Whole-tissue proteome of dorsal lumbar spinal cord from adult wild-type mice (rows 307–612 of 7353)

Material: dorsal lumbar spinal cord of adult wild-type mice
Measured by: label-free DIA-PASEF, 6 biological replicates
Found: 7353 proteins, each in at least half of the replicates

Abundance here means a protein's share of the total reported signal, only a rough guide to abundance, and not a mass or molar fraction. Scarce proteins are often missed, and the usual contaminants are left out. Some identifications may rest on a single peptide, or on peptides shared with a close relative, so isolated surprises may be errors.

Ndrg1, Protein NDRG1; 650 ppm
Mrps27, Small ribosomal subunit protein mS27; 650 ppm
Eef1g, Elongation factor 1-gamma; 650 ppm
Rab6a/Rab6b, Ras-related protein Rab-6A; 640 ppm
Atxn10, Ataxin-10; 640 ppm
Ndufb11, NADH dehydrogenase [ubiquinone] 1 beta subcomplex subunit 11, mitochondrial; 640 ppm
Gnb2, Guanine nucleotide-binding protein G(I)/G(S)/G(T) subunit beta-2; 640 ppm
Gnai1/Gnai2/Gnai3, Guanine nucleotide-binding protein G(i) subunit alpha-1; 640 ppm
Sdhb, Succinate dehydrogenase [ubiquinone] iron-sulfur subunit, mitochondrial; 630 ppm
Rab1A; 630 ppm
Atp2a2, Sarcoplasmic/endoplasmic reticulum calcium ATPase 2; 630 ppm
Bcan, Brevican core protein; 630 ppm
Ddt, D-dopachrome decarboxylase; 630 ppm
Nudcd1, NudC domain-containing protein 1; 630 ppm
Uqcrq, Cytochrome b-c1 complex subunit 8; 630 ppm
Atp6v1h, V-type proton ATPase subunit H; 620 ppm
Acot13, Acyl-coenzyme A thioesterase 13; 620 ppm
Idh3g, Isocitrate dehydrogenase [NAD] subunit gamma 1, mitochondrial; 620 ppm
Rpl23a, Large ribosomal subunit protein uL23; 620 ppm
Gstm5, Glutathione S-transferase Mu 5; 620 ppm
Ndufv1, NADH dehydrogenase [ubiquinone] flavoprotein 1, mitochondrial; 620 ppm
Calr, Calreticulin; 610 ppm
Ndufv2, NADH dehydrogenase [ubiquinone] flavoprotein 2, mitochondrial; 610 ppm
Rab14, Ras-related protein Rab-14; 610 ppm
Gatd3a; 610 ppm
Ndufa9, NADH dehydrogenase [ubiquinone] 1 alpha subcomplex subunit 9, mitochondrial; 610 ppm
Asrgl1, Isoaspartyl peptidase/L-asparaginase; 610 ppm
Oxct1, Succinyl-CoA:3-ketoacid coenzyme A transferase 1, mitochondrial; 610 ppm
Actr1a/Actr1b, Alpha-centractin; 610 ppm
Syt1/Syt2, Synaptotagmin-1; 600 ppm
Rps25, Small ribosomal subunit protein eS25; 600 ppm
Ap2m1, AP-2 complex subunit mu; 600 ppm
Ppp2r1a, Serine/threonine-protein phosphatase 2A 65 kDa regulatory subunit A alpha isoform; 600 ppm
Rhog, Rho-related GTP-binding protein RhoG; 600 ppm
Snx6, Sorting nexin-6; 590 ppm
Rhob, Rho-related GTP-binding protein RhoB; 590 ppm
Cadm3, Cell adhesion molecule 3; 580 ppm
Ak1, Adenylate kinase isoenzyme 1; 580 ppm
Map2, Microtubule-associated protein 2; 580 ppm
Phb2, Prohibitin-2; 580 ppm
Cd81, CD81 antigen; 580 ppm
Lamp5, Lysosome-associated membrane glycoprotein 5; 580 ppm
Fkbp2, Peptidyl-prolyl cis-trans isomerase FKBP2; 580 ppm
Bdh1, D-beta-hydroxybutyrate dehydrogenase, mitochondrial; 570 ppm
Rala/Ralb, Ras-related protein Ral-A; 570 ppm
S100b, Protein S100-B; 570 ppm
Hnrnpa1, Heterogeneous nuclear ribonucleoprotein A1; 570 ppm
Atp6v0a1, V-type proton ATPase 116 kDa subunit a 1; 570 ppm
Psat1, Phosphoserine aminotransferase; 570 ppm
Hadhb, Trifunctional enzyme subunit beta, mitochondrial; 560 ppm
Srrm1, Serine/arginine repetitive matrix protein 1; 560 ppm
Taldo1, Transaldolase; 560 ppm
Nfasc, Neurofascin; 560 ppm
Camk2b/Camk2g, Calcium/calmodulin-dependent protein kinase type II subunit beta; 560 ppm
Septin2, Septin-2; 560 ppm
Ndufb5, NADH dehydrogenase [ubiquinone] 1 beta subcomplex subunit 5, mitochondrial; 560 ppm
Pfkp, ATP-dependent 6-phosphofructokinase, platelet type; 560 ppm
Arl8a/Arl8b, ADP-ribosylation factor-like protein 8A; 560 ppm
Dstn, Destrin; 560 ppm
Syngr1, Synaptogyrin-1; 560 ppm
Septin11/Septin6/Septin8, Septin-11; 550 ppm
Igsf8, Immunoglobulin superfamily member 8; 550 ppm
Hspa12a, Heat shock 70 kDa protein 12A; 550 ppm
Tnr, Tenascin-R; 550 ppm
Cox6b1, Cytochrome c oxidase subunit 6B1; 550 ppm
Kcnab2, Voltage-gated potassium channel subunit beta-2; 550 ppm
Atp6v0c, V-type proton ATPase 16 kDa proteolipid subunit c; 550 ppm
Dpysl5, Dihydropyrimidinase-related protein 5; 550 ppm
Sh3gl2, Endophilin-A1; 550 ppm
Cdc42, Cell division control protein 42 homolog; 550 ppm
Impa1, Inositol monophosphatase 1; 550 ppm
Slc6a9, Sodium- and chloride-dependent glycine transporter 1; 540 ppm
Anxa6, Annexin A6; 540 ppm
Phb; 540 ppm
Ap2a1/Ap2a2, AP-2 complex subunit alpha-1; 540 ppm
Uqcr10, Cytochrome b-c1 complex subunit 9; 540 ppm
Mapre3, Microtubule-associated protein RP/EB family member 3; 540 ppm
Apoo, MICOS complex subunit Mic26; 530 ppm
Gnaq, Guanine nucleotide-binding protein G(q) subunit alpha; 530 ppm
Arf5, ADP-ribosylation factor 5; 530 ppm
Wdr1, WD repeat-containing protein 1; 530 ppm
Serpinb1b, Leukocyte elastase inhibitor B; 530 ppm
Phgdh, D-3-phosphoglycerate dehydrogenase; 530 ppm
Omg, Oligodendrocyte-myelin glycoprotein; 530 ppm
Acadl, Long-chain specific acyl-CoA dehydrogenase, mitochondrial; 520 ppm
Ap2b1, AP-2 complex subunit beta; 520 ppm
Epb41l2, Band 4.1-like protein 2; 520 ppm
Pdxk, Pyridoxal kinase; 520 ppm
Tagln2/Tagln3, Transgelin-2; 520 ppm
Hspa5, Endoplasmic reticulum chaperone BiP; 510 ppm
Ndufb8, NADH dehydrogenase [ubiquinone] 1 beta subcomplex subunit 8, mitochondrial; 510 ppm
Ppa2, Inorganic pyrophosphatase 2, mitochondrial; 510 ppm
Nipsnap1, Protein NipSnap homolog 1; 510 ppm
Sfxn5, Sideroflexin-5; 500 ppm
Endod1, Endonuclease domain-containing 1 protein; 500 ppm
Reep5, Receptor expression-enhancing protein 5; 500 ppm
Etfa, Electron transfer flavoprotein subunit alpha, mitochondrial; 500 ppm
Rps20, Small ribosomal subunit protein uS10; 500 ppm
Pgm1, Phosphoglucomutase-1; 490 ppm
Cct4, T-complex protein 1 subunit delta; 490 ppm
Stip1, Stress-induced-phosphoprotein 1; 490 ppm
Hprt1, Hypoxanthine-guanine phosphoribosyltransferase; 490 ppm
Ap1b1/Ap2b1, AP-1 complex subunit beta-1; 490 ppm
Aldh1a1/Aldh1a7, Aldehyde dehydrogenase 1A1; 490 ppm
Myl6/Myl6b, Myosin light polypeptide 6; 480 ppm
Acyp2, Acylphosphatase-2; 480 ppm
Gdi2, Rab GDP dissociation inhibitor beta; 480 ppm
Ndufs5, NADH dehydrogenase [ubiquinone] iron-sulfur protein 5; 480 ppm
Gap43, Neuromodulin; 480 ppm
Sv2a, Synaptic vesicle glycoprotein 2A; 480 ppm
Cand1, Cullin-associated NEDD8-dissociated protein 1; 480 ppm
Rps3, Small ribosomal subunit protein uS3; 480 ppm
Sfxn3, Sideroflexin-3; 480 ppm
Hpcal4/Vsnl1, Hippocalcin-like protein 4; 480 ppm
Ntm, Neurotrimin; 480 ppm
Hnrnph1/Hnrnph2, Heterogeneous nuclear ribonucleoprotein H; 480 ppm
Ctsd, Cathepsin D; 470 ppm
Eno3, Beta-enolase; 470 ppm
Atp6v1d, V-type proton ATPase subunit D; 470 ppm
Rab1b, Ras-related protein Rab-1B; 470 ppm
Akr1a1, Aldo-keto reductase family 1 member A1; 470 ppm
Fbxo2, F-box only protein 2; 470 ppm
Rap1gds1, Rap1 GTPase-GDP dissociation stimulator 1; 470 ppm
Slc32a1, Vesicular inhibitory amino acid transporter; 470 ppm
Hnrnpu, Heterogeneous nuclear ribonucleoprotein U; 470 ppm
Eef2, Elongation factor 2; 470 ppm
Arpc4, Actin-related protein 2/3 complex subunit 4; 460 ppm
Cox5a, Cytochrome c oxidase subunit 5A, mitochondrial; 460 ppm
Atp6v1c1, V-type proton ATPase subunit C 1; 460 ppm
Etfb, Electron transfer flavoprotein subunit beta; 460 ppm
Cacna1a, Voltage-dependent P/Q-type calcium channel subunit alpha-1A; 460 ppm
Efhd2, EF-hand domain-containing protein D2; 460 ppm
Rab2a, Ras-related protein Rab-2A; 460 ppm
Hsp90b1, Endoplasmin; 460 ppm
Cct8, T-complex protein 1 subunit theta; 460 ppm
Hras/Kras/Nras, GTPase HRas; 460 ppm
Maoa, Amine oxidase [flavin-containing] A; 450 ppm
Rpl31, Large ribosomal subunit protein eL31; 450 ppm
Pitpna, Phosphatidylinositol transfer protein alpha isoform; 450 ppm
Hsd17b4, Peroxisomal multifunctional enzyme type 2; 450 ppm
Vat1, Synaptic vesicle membrane protein VAT-1 homolog; 450 ppm
Rpl19, Large ribosomal subunit protein eL19; 450 ppm
Ndufb9, NADH dehydrogenase [ubiquinone] 1 beta subcomplex subunit 9; 450 ppm
Hnrnpk, Heterogeneous nuclear ribonucleoprotein K; 450 ppm
Slc2a1, Solute carrier family 2, facilitated glucose transporter member 1; 450 ppm
Rab7a, Ras-related protein Rab-7a; 440 ppm
Rps18, Small ribosomal subunit protein uS13; 440 ppm
Lxn, Latexin; 440 ppm
Apoa1, Apolipoprotein A-I; 440 ppm
Ddah1, N(G),N(G)-dimethylarginine dimethylaminohydrolase 1; 440 ppm
Psma1, Proteasome subunit alpha type-1; 440 ppm
Cacna1e, Voltage-dependent R-type calcium channel subunit alpha-1E; 440 ppm
Rps3a, Small ribosomal subunit protein eS1; 440 ppm
Cbr1, Carbonyl reductase [NADPH] 1; 440 ppm
Gart, Trifunctional purine biosynthetic protein adenosine-3; 440 ppm
Slc12a5, Solute carrier family 12 member 5; 440 ppm
Dync1h1, Cytoplasmic dynein 1 heavy chain 1; 430 ppm
Rps8, Small ribosomal subunit protein eS8; 430 ppm
Soga3; 430 ppm
Psmb6, Proteasome subunit beta type-6; 430 ppm
Ncdn, Neurochondrin; 430 ppm
Vcan, Versican core protein; 430 ppm
Ndufa5, NADH dehydrogenase [ubiquinone] 1 alpha subcomplex subunit 5; 430 ppm
Gja1, Gap junction alpha-1 protein; 430 ppm
Stmn1, Stathmin; 430 ppm
Acaa2, 3-ketoacyl-CoA thiolase, mitochondrial; 430 ppm
Hspa4, Heat shock 70 kDa protein 4; 430 ppm
Aqp4, Aquaporin-4; 420 ppm
Lcp1/Pls3, Plastin-2; 420 ppm
Mapk1, Mitogen-activated protein kinase 1; 420 ppm
Gpd2, Glycerol-3-phosphate dehydrogenase, mitochondrial; 420 ppm
Hepacam, Hepatic and glial cell adhesion molecule; 420 ppm
Vars2, Valine--tRNA ligase, mitochondrial; 420 ppm
Aldh5a1, Succinate-semialdehyde dehydrogenase, mitochondrial; 420 ppm
Rpl4, Large ribosomal subunit protein uL4; 420 ppm
Pgp, Glycerol-3-phosphate phosphatase; 420 ppm
Tpt1, Translationally-controlled tumor protein; 420 ppm
Cndp2, Cytosolic non-specific dipeptidase; 410 ppm
Eif4a1/Eif4a2, Eukaryotic initiation factor 4A-I; 410 ppm
Rab3d, Ras-related protein Rab-3D; 410 ppm
Pafah1b2, Platelet-activating factor acetylhydrolase IB subunit alpha2; 410 ppm
Ahcy, Adenosylhomocysteinase; 410 ppm
Cyria/Cyrib, CYFIP-related Rac1 interactor A; 410 ppm
Hspa4l, Heat shock 70 kDa protein 4L; 410 ppm
Serpinb1a, Leukocyte elastase inhibitor A; 410 ppm
Macroh2a1/Macroh2a2, Core histone macro-H2A.1; 410 ppm
Cct3, T-complex protein 1 subunit gamma; 410 ppm
Vat1l, Synaptic vesicle membrane protein VAT-1 homolog-like; 410 ppm
Ank2, Ankyrin-2; 410 ppm
Atp1b3, Sodium/potassium-transporting ATPase subunit beta-3; 410 ppm
Rps9, Small ribosomal subunit protein uS4; 410 ppm
Echdc2, Enoyl-CoA hydratase domain-containing protein 2, mitochondrial; 400 ppm
Rps14, Small ribosomal subunit protein uS11; 400 ppm
Cyb5b, Cytochrome b5 type B; 400 ppm
Ermn, Ermin; 400 ppm
Cltb, Clathrin light chain B; 400 ppm
Sh3bgrl3, SH3 domain-binding glutamic acid-rich-like protein 3; 400 ppm
Fscn1, Fascin; 400 ppm
Usp5, Ubiquitin carboxyl-terminal hydrolase 5; 400 ppm
Gnas; 400 ppm
Cc2d2a, Coiled-coil and C2 domain-containing protein 2A; 400 ppm
Rpl18, Large ribosomal subunit protein eL18; 400 ppm
Gdap1, Ganglioside-induced differentiation-associated protein 1; 400 ppm
Bin1, Myc box-dependent-interacting protein 1; 390 ppm
Slc25a22, Mitochondrial glutamate carrier 1; 390 ppm
Acp1, Low molecular weight phosphotyrosine protein phosphatase; 390 ppm
Arpc1a, Actin-related protein 2/3 complex subunit 1A; 390 ppm
Trap1, Heat shock protein 75 kDa, mitochondrial; 390 ppm
Fth1, Ferritin heavy chain; 390 ppm
Mif, Macrophage migration inhibitory factor; 390 ppm
Hnrnpd, Heterogeneous nuclear ribonucleoprotein D0; 390 ppm
Rab10, Ras-related protein Rab-10; 390 ppm
Aldh2, Aldehyde dehydrogenase, mitochondrial; 390 ppm
Gfm1, Elongation factor G, mitochondrial; 390 ppm
Rack1, Small ribosomal subunit protein RACK1; 390 ppm
Sv2c, Synaptic vesicle glycoprotein 2C; 390 ppm
Atp2a1/Atp2a2, Sarcoplasmic/endoplasmic reticulum calcium ATPase 1; 390 ppm
Necap1, Adaptin ear-binding coat-associated protein 1; 390 ppm
Cyb5r3, NADH-cytochrome b5 reductase 3; 380 ppm
Rpl13, Large ribosomal subunit protein eL13; 380 ppm
Syne1, Nesprin-1; 380 ppm
Nipsnap2, Protein NipSnap homolog 2; 380 ppm
Tecr, Very-long-chain enoyl-CoA reductase; 380 ppm
Dnm1l, Dynamin-1-like protein; 380 ppm
Slc25a18/Slc25a22, Mitochondrial glutamate carrier 2; 380 ppm
Psma7, Proteasome subunit alpha type-7; 380 ppm
Cct7, T-complex protein 1 subunit eta; 380 ppm
Phyhip/Phyhipl, Phytanoyl-CoA hydroxylase-interacting protein; 380 ppm
Rps13, Small ribosomal subunit protein uS15; 380 ppm
Camk2g, Calcium/calmodulin-dependent protein kinase type II subunit gamma; 380 ppm
Cadps, Calcium-dependent secretion activator 1; 380 ppm
Cryab, Alpha-crystallin B chain; 380 ppm
Slc12a2, Solute carrier family 12 member 2; 380 ppm
H2ax, Histone H2AX; 370 ppm
Exoc7, Exocyst complex component 7; 370 ppm
Dnm3, Dynamin-3; 370 ppm
Bcat1, Branched-chain-amino-acid aminotransferase, cytosolic; 370 ppm
Rpl35, Large ribosomal subunit protein uL29; 370 ppm
Rplp2, Large ribosomal subunit protein P2; 370 ppm
Sccpdh, Saccharopine dehydrogenase-like oxidoreductase; 370 ppm
Phyhipl, Phytanoyl-CoA hydroxylase-interacting protein-like; 370 ppm
Rpl27a, Large ribosomal subunit protein uL15; 370 ppm
Sri, Sorcin; 370 ppm
Synj1, Synaptojanin-1; 370 ppm
Cd9, CD9 antigen; 370 ppm
Mpc1, Mitochondrial pyruvate carrier 1; 370 ppm
Fasn, Fatty acid synthase; 370 ppm
Plec, Plectin; 370 ppm
Psma6, Proteasome subunit alpha type-6; 370 ppm
Gstm7, Glutathione S-transferase Mu 7; 370 ppm
Ndufb6, NADH dehydrogenase [ubiquinone] 1 beta subcomplex subunit 6; 360 ppm
Amph, Amphiphysin; 360 ppm
Map2k1/Map2k2, Dual specificity mitogen-activated protein kinase kinase 1; 360 ppm
Atp6v1f, V-type proton ATPase subunit F; 360 ppm
Rps2, Small ribosomal subunit protein uS5; 360 ppm
Cct2, T-complex protein 1 subunit beta; 360 ppm
Pgm2l1, Glucose 1,6-bisphosphate synthase; 360 ppm
H1-5, Histone H1.5; 360 ppm
Septin5, Septin-5; 360 ppm
Cotl1, Coactosin-like protein; 360 ppm
Hadha, Trifunctional enzyme subunit alpha, mitochondrial; 360 ppm
Rpl27, Large ribosomal subunit protein eL27; 360 ppm
Actr2, Actin-related protein 2; 360 ppm
Txnl1, Thioredoxin-like protein 1; 360 ppm
Hadh, Hydroxyacyl-coenzyme A dehydrogenase, mitochondrial; 360 ppm
Cntnap1, Contactin-associated protein 1; 360 ppm
Tomm70, Mitochondrial import receptor subunit TOM70; 360 ppm
Bsg, Basigin; 350 ppm
Add2, Beta-adducin; 350 ppm
Clip2, CAP-Gly domain-containing linker protein 2; 350 ppm
Chchd3, MICOS complex subunit Mic19; 350 ppm
Phf24, PHD finger protein 24; 350 ppm
Rpsa, Small ribosomal subunit protein uS2; 350 ppm
Hpcal1, Hippocalcin-like protein 1; 350 ppm
Pacs1, Phosphofurin acidic cluster sorting protein 1; 350 ppm
Uqcrb, Cytochrome b-c1 complex subunit 7; 350 ppm
Ndufa6, NADH dehydrogenase [ubiquinone] 1 alpha subcomplex subunit 6; 350 ppm
Psma5, Proteasome subunit alpha type-5; 350 ppm
Cmpk1, UMP-CMP kinase; 350 ppm
Fabp3, Fatty acid-binding protein, heart; 350 ppm
Rufy3, Protein RUFY3; 350 ppm
Camk2d, Calcium/calmodulin-dependent protein kinase type II subunit delta; 350 ppm
Kmt2a, Histone-lysine N-methyltransferase 2A; 350 ppm
St13, Hsc70-interacting protein; 350 ppm
Rpl5, Large ribosomal subunit protein uL18; 350 ppm
Ndufa7, NADH dehydrogenase [ubiquinone] 1 alpha subcomplex subunit 7; 350 ppm
Pals2, Protein PALS2; 340 ppm
Aars2, Alanine--tRNA ligase, mitochondrial; 340 ppm
Capza1/Capza2, F-actin-capping protein subunit alpha-1; 340 ppm
Ak3, GTP:AMP phosphotransferase AK3, mitochondrial; 340 ppm
Nme2, Nucleoside diphosphate kinase B; 340 ppm
Anxa4/Anxa6, Annexin A4; 340 ppm
Clta, Clathrin light chain A; 340 ppm
Mtch1, Mitochondrial carrier homolog 1; 340 ppm
Slc6a5, Sodium- and chloride-dependent glycine transporter 2; 340 ppm
Gdap1l1, Ganglioside-induced differentiation-associated protein 1-like 1; 340 ppm
Rtn4, Reticulon-4; 340 ppm
Gsta4, Glutathione S-transferase A4; 340 ppm
Glra1, Glycine receptor subunit alpha-1; 340 ppm
Echs1, Enoyl-CoA hydratase, mitochondrial; 340 ppm
Rpl22, Large ribosomal subunit protein eL22; 340 ppm
Vapb, Vesicle-associated membrane protein-associated protein B; 340 ppm
Hibadh, 3-hydroxyisobutyrate dehydrogenase, mitochondrial; 340 ppm
Idh1, Isocitrate dehydrogenase [NADP] cytoplasmic; 340 ppm
Acsl6, Long-chain-fatty-acid--CoA ligase 6; 340 ppm
Hars1, Histidine--tRNA ligase, cytoplasmic; 340 ppm